Proteome of wild-type adult mouse left ventricle (1 to 379 of 1519)

Left ventricular tissue from untreated adult wild-type mice was cryo-pulverized, lysed in urea, digested with Lys-C and trypsin and analysed by label-free mass spectrometry. These hearts were the healthy reference in a study of a mouse model of hypertrophic cardiomyopathy.

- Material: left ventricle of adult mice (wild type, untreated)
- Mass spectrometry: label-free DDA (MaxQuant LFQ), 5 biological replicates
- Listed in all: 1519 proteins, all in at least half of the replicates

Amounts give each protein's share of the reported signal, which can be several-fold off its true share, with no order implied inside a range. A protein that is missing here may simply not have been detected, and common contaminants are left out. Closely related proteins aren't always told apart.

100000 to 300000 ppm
Myosin-6 (Myh6).

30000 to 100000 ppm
Actin, alpha cardiac muscle 1 (Actc1); Hemoglobin subunit beta-1 (Hbb-b1); Titin (Ttn).

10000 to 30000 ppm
Aconitate hydratase, mitochondrial (Aco2); Alpha-actinin-2 (Actn2); Albumin (Alb); Sarcoplasmic/endoplasmic reticulum calcium ATPase 2 (Atp2a2); ATP synthase F(1) complex subunit alpha, mitochondrial (Atp5f1a); ATP synthase F(1) complex catalytic subunit beta, mitochondrial (Atp5f1b); Glyceraldehyde-3-phosphate dehydrogenase (Gapdh); Hemoglobin subunit alpha (Hba); Isocitrate dehydrogenase [NADP], mitochondrial (Idh2); Myoglobin (Mb); Malate dehydrogenase, mitochondrial (Mdh2); Myosin-binding protein C, cardiac-type (Mybpc3); Myosin regulatory light chain 2, ventricular/cardiac muscle isoform (Myl2); Myosin light chain 3 (Myl3); ADP/ATP translocase 1 (Slc25a4); Troponin T, cardiac muscle (Tnnt2); Tropomyosin alpha-1 chain (Tpm1).

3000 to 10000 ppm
3-ketoacyl-CoA thiolase, mitochondrial (Acaa2); Long-chain specific acyl-CoA dehydrogenase, mitochondrial (Acadl); Very long-chain specific acyl-CoA dehydrogenase, mitochondrial (Acadvl); Fructose-bisphosphate aldolase A (Aldoa); ATP synthase F(1) complex subunit gamma, mitochondrial (Atp5f1c); Creatine kinase M-type (Ckm); Creatine kinase S-type, mitochondrial (Ckmt2); Cytochrome c oxidase subunit 5A, mitochondrial (Cox5a); Citrate synthase, mitochondrial (Cs); Desmin (Des); Beta-enolase (Eno3); Electron transfer flavoprotein subunit alpha, mitochondrial (Etfa); Electron transfer flavoprotein subunit beta (Etfb); Fatty acid-binding protein, heart (Fabp3); Aspartate aminotransferase, mitochondrial (Got2); Trifunctional enzyme subunit alpha, mitochondrial (Hadha).
Trifunctional enzyme subunit beta, mitochondrial (Hadhb); Hemoglobin subunit beta-2 (Hbb-b2); L-lactate dehydrogenase B chain (Ldhb); Malate dehydrogenase, cytoplasmic (Mdh1); Cytochrome c oxidase subunit 2 (Mtco2); NADH-ubiquinone oxidoreductase 75 kDa subunit, mitochondrial (Ndufs1); 2-oxoglutarate dehydrogenase complex component E1 (Ogdh); Succinate dehydrogenase [ubiquinone] flavoprotein subunit, mitochondrial (Sdha); Troponin C, slow skeletal and cardiac muscles (Tnnc1); Troponin I, cardiac muscle (Tnni3); Cytochrome b-c1 complex subunit 1, mitochondrial (Uqcrc1); Cytochrome b-c1 complex subunit 2, mitochondrial (Uqcrc2).

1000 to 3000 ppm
Medium-chain specific acyl-CoA dehydrogenase, mitochondrial (Acadm); Acetyl-CoA acetyltransferase, mitochondrial (Acat1); Long-chain-fatty-acid--CoA ligase 1 (Acsl1); Sodium/potassium-transporting ATPase subunit alpha-1 (Atp1a1); ATP synthase F(1) complex subunit delta, mitochondrial (Atp5f1d); ATP synthase peripheral stalk subunit b, mitochondrial (Atp5pb); ATP synthase peripheral stalk subunit d, mitochondrial (Atp5pd); ATP synthase peripheral stalk subunit F6, mitochondrial (Atp5pf); ATP synthase peripheral stalk subunit OSCP, mitochondrial (Atp5po); Cytochrome c oxidase subunit 4 isoform 1, mitochondrial (Cox4i1); Cytochrome c oxidase subunit 5B, mitochondrial (Cox5b); Cytochrome c oxidase subunit 6B1 (Cox6b1); Cysteine-rich protein 2 (Crip2); Cysteine and glycine-rich protein 3 (Csrp3); Cytochrome c1, heme protein, mitochondrial (Cyc1); Cytochrome c, somatic (Cycs).
Dihydrolipoyllysine-residue acetyltransferase component of pyruvate dehydrogenase complex, mitochondrial (Dlat); Dihydrolipoyl dehydrogenase, mitochondrial (Dld); Desmoplakin (Dsp); Enoyl-CoA hydratase, mitochondrial (Echs1); Enoyl-CoA delta isomerase 1, mitochondrial (Eci1); Elongation factor 1-alpha 2 (Eef1a2); Electron transfer flavoprotein-ubiquinone oxidoreductase, mitochondrial (Etfdh); Fatty acid-binding protein, adipocyte (Fabp4); Fumarate hydratase, mitochondrial (Fh); Glutamine amidotransferase-like class 1 domain-containing protein 3, mitochondrial (Gatd3); Aspartate aminotransferase, cytoplasmic (Got1); Heat shock protein HSP 90-beta (Hsp90ab1); Heat shock cognate 71 kDa protein (Hspa8); Stress-70 protein, mitochondrial (Hspa9); 60 kDa heat shock protein, mitochondrial (Hspd1); Isocitrate dehydrogenase [NAD] subunit alpha, mitochondrial (Idh3a).
MICOS complex subunit Mic60 (Immt); LIM domain-binding protein 3 (Ldb3); L-lactate dehydrogenase A chain (Ldha); Myosin-4 (Myh4); Myomesin-1 (Myom1); Myozenin-2 (Myoz2); NADH dehydrogenase [ubiquinone] 1 alpha subcomplex subunit 10, mitochondrial (Ndufa10); NADH dehydrogenase [ubiquinone] 1 alpha subcomplex subunit 8 (Ndufa8); NADH dehydrogenase [ubiquinone] 1 alpha subcomplex subunit 9, mitochondrial (Ndufa9); NADH dehydrogenase [ubiquinone] iron-sulfur protein 2, mitochondrial (Ndufs2); NADH dehydrogenase [ubiquinone] flavoprotein 1, mitochondrial (Ndufv1); Nucleoside diphosphate kinase B (Nme2); NAD(P) transhydrogenase, mitochondrial (Nnt); Succinyl-CoA:3-ketoacid coenzyme A transferase 1, mitochondrial (Oxct1); Pyruvate dehydrogenase E1 component subunit alpha, somatic form, mitochondrial (Pdha1); Pyruvate dehydrogenase E1 component subunit beta, mitochondrial (Pdhb).
Phosphoglycerate mutase 2 (Pgam2); Phosphoglycerate kinase 1 (Pgk1); Pyruvate kinase PKM (Pkm); Glycogen phosphorylase, muscle form (Pygm); Ryanodine receptor 2 (Ryr2); Succinate dehydrogenase [ubiquinone] iron-sulfur subunit, mitochondrial (Sdhb); Alpha-1-antitrypsin 1-3 (Serpina1c/Serpina1a); Solute carrier family 25 member 3 (Slc25a3); Superoxide dismutase [Mn], mitochondrial (Sod2); Spectrin alpha chain, non-erythrocytic 1 (Sptan1); Sarcalumenin (Srl); Succinate--CoA ligase [ADP-forming] subunit beta, mitochondrial (Sucla2); Serotransferrin (Tf); Triosephosphate isomerase (Tpi1); Tropomyosin alpha-3 chain (Tpm3); Tubulin beta-4B chain (Tubb4b/Tubb4a).
Elongation factor Tu, mitochondrial (Tufm); Cytochrome b-c1 complex subunit 7 (Uqcrb); Cytochrome b-c1 complex subunit Rieske, mitochondrial (Uqcrfs1); Vinculin (Vcl); Non-selective voltage-gated ion channel VDAC1 (Vdac1).

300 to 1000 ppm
Short-chain specific acyl-CoA dehydrogenase, mitochondrial (Acads); Acyl-coenzyme A thioesterase 13 (Acot13); Acyl-coenzyme A thioesterase 2, mitochondrial (Acot2); Acetyl-coenzyme A synthetase 2-like, mitochondrial (Acss1); Actin, cytoplasmic 2 (Actg1); Apoptosis-inducing factor 1, mitochondrial (Aifm1); Adenylate kinase isoenzyme 1 (Ak1); Aldo-keto reductase family 1 member B1 (Akr1b1); Aldehyde dehydrogenase, mitochondrial (Aldh2); Methylmalonate-semialdehyde/malonate-semialdehyde dehydrogenase [acylating], mitochondrial (Aldh6a1); Annexin A2 (Anxa2); Annexin A6 (Anxa6); Apolipoprotein A-I (Apoa1); ATP synthase F(0) complex subunit e, mitochondrial (Atp5me); ATP synthase F(0) complex subunit f, mitochondrial (Atp5mf); ATP synthase F(0) complex subunit g, mitochondrial (Atp5mg); BAG family molecular chaperone regulator 3 (Bag3); Branched-chain-amino-acid aminotransferase, mitochondrial (Bcat2); Complement C3 (C3); Carbonic anhydrase 2 (Ca2); Calsequestrin-2 (Casq2); Caveolae-associated protein 1 (Cavin1); Platelet glycoprotein 4 (Cd36); MICOS complex subunit Mic19 (Chchd3); CDGSH iron-sulfur domain-containing protein 1 (Cisd1); Clathrin heavy chain 1 (Cltc); Ubiquinone biosynthesis protein COQ9, mitochondrial (Coq9); Cytochrome c oxidase subunit 6A2, mitochondrial (Cox6a2); Cytochrome c oxidase subunit 6C (Cox6c).
Cytochrome c oxidase subunit 7A1, mitochondrial (Cox7a1); Carnitine O-palmitoyltransferase 1, muscle isoform (Cpt1b); Carnitine O-palmitoyltransferase 2, mitochondrial (Cpt2); Carnitine O-acetyltransferase (Crat); Alpha-crystallin B chain (Cryab); 2,4-dienoyl-CoA reductase [(3E)-enoyl-CoA-producing], mitochondrial (Decr1); Dihydrolipoyllysine-residue succinyltransferase component of 2-oxoglutarate dehydrogenase complex, mitochondrial (Dlst); Dystrophin (Dmd); Cytoplasmic dynein 1 heavy chain 1 (Dync1h1); Delta(3,5)-Delta(2,4)-dienoyl-CoA isomerase, mitochondrial (Ech1); Elongation factor 2 (Eef2); Alpha-enolase (Eno1); Bifunctional epoxide hydrolase 2 (Ephx2); Fibrillin-1 (Fbn1); Four and a half LIM domains protein 2 (Fhl2); Filamin-C (Flnc); Lactoylglutathione lyase (Glo1); Glucose-6-phosphate isomerase (Gpi); Glutathione S-transferase Mu 2 (Gstm2); Glutathione S-transferase P 1 (Gstp1/Gstp2); Histone H2A type 2-C (H2ac20/Hist2h2aa1/Hist1h2ap/…); Histone H2A.V (H2az2/H2az1); Histone H3.3 (H3-3a/H3-5); Histone H4 (H4c1); Hydroxyacyl-coenzyme A dehydrogenase, mitochondrial (Hadh); 3-hydroxyisobutyryl-CoA hydrolase, mitochondrial (Hibch); Histone H2B type 1-P (Hist1h2bp/H2bc12/H2bc4/…); Hexokinase-1 (Hk1); Hexokinase-2 (Hk2).
3-hydroxyacyl-CoA dehydrogenase type-2 (Hsd17b10); Endoplasmic reticulum chaperone BiP (Hspa5); Heat shock protein beta-1 (Hspb1); Heat shock protein beta-6 (Hspb6); 10 kDa heat shock protein, mitochondrial (Hspe1); Basement membrane-specific heparan sulfate proteoglycan core protein (Hspg2); Isocitrate dehydrogenase [NAD] subunit gamma 1, mitochondrial (Idh3g); Junction plakoglobin (Jup); Laminin subunit alpha-2 (Lama2); Laminin subunit beta-1 (Lamb1); Laminin subunit beta-2 (Lamb2); Laminin subunit gamma-1 (Lamc1); Prelamin-A/C (Lmna); Leucine-rich PPR motif-containing protein, mitochondrial (Lrpprc); Moesin (Msn); ATP synthase F(0) complex subunit 8 (Mtatp8); Murinoglobulin-1 (Mug1); Myosin-14 (Myh14); Myosin-7 (Myh7); Nascent polypeptide-associated complex subunit alpha, muscle-specific form (Naca); Protein NDRG2 (Ndrg2); NADH dehydrogenase [ubiquinone] 1 alpha subcomplex subunit 12 (Ndufa12); NADH dehydrogenase [ubiquinone] 1 alpha subcomplex subunit 13 (Ndufa13); Cytochrome c oxidase subunit NDUFA4 (Ndufa4); NADH dehydrogenase [ubiquinone] 1 alpha subcomplex subunit 5 (Ndufa5); NADH dehydrogenase [ubiquinone] 1 alpha subcomplex subunit 6 (Ndufa6); Acyl carrier protein, mitochondrial (Ndufab1); NADH dehydrogenase [ubiquinone] 1 beta subcomplex subunit 10 (Ndufb10); NADH dehydrogenase [ubiquinone] 1 beta subcomplex subunit 11, mitochondrial (Ndufb11).
NADH dehydrogenase [ubiquinone] 1 beta subcomplex subunit 4 (Ndufb4); NADH dehydrogenase [ubiquinone] iron-sulfur protein 3, mitochondrial (Ndufs3); NADH dehydrogenase [ubiquinone] iron-sulfur protein 4, mitochondrial (Ndufs4); NADH dehydrogenase [ubiquinone] iron-sulfur protein 5 (Ndufs5); NADH dehydrogenase [ubiquinone] iron-sulfur protein 6, mitochondrial (Ndufs6); NADH dehydrogenase [ubiquinone] flavoprotein 2, mitochondrial (Ndufv2); Nebulette (Nebl); Nidogen-1 (Nid1); Protein NipSnap homolog 2 (Nipsnap2); Obscurin (Obscn); Parkinson disease protein 7 homolog (Park7); PDZ and LIM domain protein 5 (Pdlim5); Phosphatidylethanolamine-binding protein 1 (Pebp1); ATP-dependent 6-phosphofructokinase, muscle type (Pfkm); Phosphoglucomutase-1 (Pgm1); Prohibitin 1 (Phb1); Prohibitin-2 (Phb2); Plectin (Plec); Peptidyl-prolyl cis-trans isomerase A (Ppia); Peroxiredoxin-1 (Prdx1); Peroxiredoxin-2 (Prdx2); Thioredoxin-dependent peroxide reductase, mitochondrial (Prdx3); Peroxiredoxin-5, mitochondrial (Prdx5); Peroxiredoxin-6 (Prdx6); Glycogen phosphorylase, brain form (Pygb); Pregnancy zone protein (Pzp); Ubiquitin-ribosomal protein eS31 fusion protein (Rps27a/Uba52/Ubb/…); Methanethiol oxidase (Selenbp1/Selenbp2); Serine protease inhibitor A3K (Serpina3k).
Mitochondrial 2-oxoglutarate/malate carrier protein (Slc25a11); Electrogenic aspartate/glutamate antiporter SLC25A12, mitochondrial (Slc25a12); Electrogenic aspartate/glutamate antiporter SLC25A13, mitochondrial (Slc25a13); ADP/ATP translocase 2 (Slc25a5); Superoxide dismutase [Cu-Zn] (Sod1); Sorbin and SH3 domain-containing protein 2 (Sorbs2); Spectrin beta chain, non-erythrocytic 1 (Sptbn1); Succinate--CoA ligase [ADP/GDP-forming] subunit alpha, mitochondrial (Suclg1); Succinate--CoA ligase [GDP-forming] subunit beta, mitochondrial (Suclg2); Protein-glutamine gamma-glutamyltransferase 2 (Tgm2); Tripartite motif-containing protein 72 (Trim72); Transthyretin (Ttr); Tubulin alpha-1B chain (Tuba1b); Cytochrome b-c1 complex subunit 6, mitochondrial (Uqcrh); Cytochrome b-c1 complex subunit 8 (Uqcrq); Transitional endoplasmic reticulum ATPase (Vcp); Non-selective voltage-gated ion channel VDAC2 (Vdac2); Vimentin (Vim); von Willebrand factor A domain-containing protein 8 (Vwa8); 14-3-3 protein epsilon (Ywhae).

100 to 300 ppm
Actin-binding LIM protein 1 (Ablim1); Acyl-CoA dehydrogenase family member 10 (Acad10); Complex I assembly factor ACAD9, mitochondrial (Acad9); Short/branched chain specific acyl-CoA dehydrogenase, mitochondrial (Acadsb); Inactive ADP-ribosyltransferase ARH2 (Adprhl1); Alpha-2-HS-glycoprotein (Ahsg); Delta-1-pyrroline-5-carboxylate dehydrogenase, mitochondrial (Aldh4a1); Annexin A5 (Anxa5); Apolipoprotein A-II (Apoa2); Apolipoprotein A-IV (Apoa4); MICOS complex subunit Mic26 (Apoo); Sodium/potassium-transporting ATPase subunit beta-1 (Atp1b1); ATP synthase F(0) complex subunit k, mitochondrial (Atp5mk); Bcl-2-like protein 13 (Bcl2l13); Basigin (Bsg); Calreticulin (Calr); F-actin-capping protein subunit alpha-2 (Capza2); F-actin-capping protein subunit beta (Capzb); Catalase (Cat).
Caveolin-1 (Cav1); Caveolae-associated protein 2 (Cavin2); Cadherin-13 (Cdh13); Cadherin-2 (Cdh2); Cofilin-1 (Cfl1); Collagen alpha-1(VI) chain (Col6a1); Collagen alpha-2(VI) chain (Col6a2); Atypical kinase COQ8A, mitochondrial (Coq8a); Cytochrome c oxidase subunit 7A2, mitochondrial (Cox7a2); Exportin-2 (Cse1l); Catenin alpha-1 (Ctnna1); Acyl-CoA-binding protein (Dbi); Lipoamide acyltransferase component of branched-chain alpha-keto acid dehydrogenase complex, mitochondrial (Dbt); Dehydrogenase/reductase SDR family member 4 (Dhrs4); Enoyl-CoA delta isomerase 2 (Eci2); Elongation factor 1-alpha 1 (Eef1a1); EH domain-containing protein 1 (Ehd1); EH domain-containing protein 2 (Ehd2); EH domain-containing protein 4 (Ehd4).
Eukaryotic translation initiation factor 5A-1 (Eif5a); Protein FAM162A (Fam162a); Fibrinogen alpha chain (Fga); Fibrinogen beta chain (Fgb); Fibrinogen gamma chain (Fgg); Peptidyl-prolyl cis-trans isomerase FKBP1A (Fkbp1a); Filamin-A (Flna); Vitamin D-binding protein (Gc); Rab GDP dissociation inhibitor beta (Gdi2); Glutamate dehydrogenase 1, mitochondrial (Glud1); Glutathione S-transferase Mu 1 (Gstm1); Glutathione S-transferase omega-1 (Gsto1); 3-hydroxyisobutyrate dehydrogenase, mitochondrial (Hibadh); Adenosine 5'-monophosphoramidase HINT1 (Hint1); High mobility group protein B1 (Hmgb1); Heterogeneous nuclear ribonucleoproteins A2/B1 (Hnrnpa2b1); Heterogeneous nuclear ribonucleoprotein K (Hnrnpk); Hemopexin (Hpx); (3R)-3-hydroxyacyl-CoA dehydrogenase (Hsd17b8).
Hydroxysteroid dehydrogenase-like protein 2 (Hsdl2); Endoplasmin (Hsp90b1); Heat shock 70 kDa protein 4 (Hspa4); Isoleucine--tRNA ligase, mitochondrial (Iars2); Isovaleryl-CoA dehydrogenase, mitochondrial (Ivd); Alpha-ketoglutarate dehydrogenase component 4 (Kgd4); Galectin-1 (Lgals1); Lon protease homolog, mitochondrial (Lonp1); ADP-ribose glycohydrolase MACROD1 (Macrod1); Methylcrotonoyl-CoA carboxylase subunit alpha, mitochondrial (Mccc1); Methylcrotonoyl-CoA carboxylase beta chain, mitochondrial (Mccc2); Macrophage migration inhibitory factor (Mif); Methylmalonyl-CoA mutase, mitochondrial (Mmut); Mitochondrial pyruvate carrier 2 (Mpc2); Mitochondrial carrier homolog 2 (Mtch2); Cytochrome c oxidase subunit 1 (Mtco1); NADH-ubiquinone oxidoreductase chain 4 (Mtnd4); Metaxin-2 (Mtx2); Myosin-9 (Myh9).
Nicotinamide phosphoribosyltransferase (Nampt); NADH dehydrogenase [ubiquinone] 1 alpha subcomplex subunit 2 (Ndufa2); NADH dehydrogenase [ubiquinone] 1 alpha subcomplex subunit 3 (Ndufa3); NADH dehydrogenase [ubiquinone] 1 alpha subcomplex subunit 7 (Ndufa7); NADH dehydrogenase [ubiquinone] 1 beta subcomplex subunit 1 (Ndufb1); NADH dehydrogenase [ubiquinone] 1 beta subcomplex subunit 3 (Ndufb3); NADH dehydrogenase [ubiquinone] 1 beta subcomplex subunit 5, mitochondrial (Ndufb5); NADH dehydrogenase [ubiquinone] 1 beta subcomplex subunit 8, mitochondrial (Ndufb8); NADH dehydrogenase [ubiquinone] 1 beta subcomplex subunit 9 (Ndufb9); NADH dehydrogenase [ubiquinone] 1 subunit C2 (Ndufc2); NADH dehydrogenase [ubiquinone] iron-sulfur protein 7, mitochondrial (Ndufs7); NADH dehydrogenase [ubiquinone] iron-sulfur protein 8, mitochondrial (Ndufs8); NADH dehydrogenase [ubiquinone] flavoprotein 3, mitochondrial (Ndufv3); Ornithine aminotransferase, mitochondrial (Oat); Obg-like ATPase 1 (Ola1); Dynamin-like GTPase OPA1, mitochondrial (Opa1); Protein disulfide-isomerase (P4hb); Propionyl-CoA carboxylase alpha chain, mitochondrial (Pcca); Propionyl-CoA carboxylase beta chain, mitochondrial (Pccb).
Protein-L-isoaspartate(D-aspartate) O-methyltransferase (Pcmt1); Pyruvate dehydrogenase protein X component, mitochondrial (Pdhx); Protein disulfide-isomerase A3 (Pdia3); Profilin-1 (Pfn1); Phosphoglycerate mutase 1 (Pgam1); Perilipin-4 (Plin4); Phospholamban (Pln); Serine/threonine-protein phosphatase 2A 65 kDa regulatory subunit A alpha isoform (Ppp2r1a); cAMP-dependent protein kinase type I-alpha regulatory subunit (Prkar1a); Prosaposin (Psap); Ribonuclease inhibitor (Rnh1); Protein S100-A1 (S100a1); Sorting and assembly machinery component 50 homolog (Samm50); Succinate dehydrogenase cytochrome b560 subunit, mitochondrial (Sdhc); Alpha-1-antitrypsin 1-2 (Serpina1b); Mitochondrial carnitine/acylcarnitine carrier protein (Slc25a20); Histone-lysine N-methyltransferase Smyd1 (Smyd1); Sorbin and SH3 domain-containing protein 1 (Sorbs1); Talin-1 (Tln1).
Talin-2 (Tln2); Tropomodulin-1 (Tmod1); Heat shock protein 75 kDa, mitochondrial (Trap1); Tubulin alpha-4A chain (Tuba4a); Ubiquitin-like modifier-activating enzyme 1 (Uba1); UTP--glucose-1-phosphate uridylyltransferase (Ugp2); Cytochrome b-c1 complex subunit 9 (Uqcr10); Non-selective voltage-gated ion channel VDAC3 (Vdac3); WD repeat-containing protein 1 (Wdr1); 14-3-3 protein gamma (Ywhag); 14-3-3 protein zeta/delta (Ywhaz).

Sarcomeric proteins lead the list, with alpha-myosin heavy chain (Myh6), cardiac actin, titin, myosin light chains and troponin T near the top, followed by ATP synthase subunits and enzymes of fatty acid oxidation and the citric acid cycle, as expected for a highly oxidative muscle. Hemoglobin chains and albumin rank high because heart tissue retains blood.